Title: Spermidine/putrescine ABC transporter-periplasmic subunit (spuD), Pseudomonas putida

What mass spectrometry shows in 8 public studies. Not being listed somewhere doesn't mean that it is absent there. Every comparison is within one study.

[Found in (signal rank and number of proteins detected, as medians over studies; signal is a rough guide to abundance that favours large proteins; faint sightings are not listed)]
cultured cells; rank 140 of 2100 (8 studies, middle half 85 to 180)

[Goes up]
CRISPRi PP_0368+PP_0528+PP_0812 vs control strain — Pseudomonas putida KT2440 CRISPRi strains engineered for isoprenol production — 1.6-fold (n=3)
CRISPRi PP_0368+PP_0751+PP_0812+PP_0815 vs control strain — Pseudomonas putida KT2440 CRISPRi strains engineered for isoprenol production — 1.5-fold (n=3)
CRISPRi PP_0368+PP_0812+PP_0813+PP_0815 vs control strain — Pseudomonas putida KT2440 CRISPRi strains engineered for isoprenol production — 1.6-fold (n=3)
CRISPRi PP_0368+PP_0812+PP_0814 vs control strain — Pseudomonas putida KT2440 CRISPRi strains engineered for isoprenol production — 1.5-fold (n=3); this study has 6 more such comparisons

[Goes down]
p-coumarate added to D-alanine and L-malate vs D-alanine and L-malate alone — engineered Pseudomonas putida KT2440 strain grown in M9 minimal medium — 1.8-fold (n=3)
0.5 uM PQQ vs DMSO, start-phase culture — Pseudomonas putida KT2440 cells — 1.7-fold (n=4)
50 uM PQQ vs DMSO, start-phase culture — Pseudomonas putida KT2440 cells — 3.2-fold (n=4)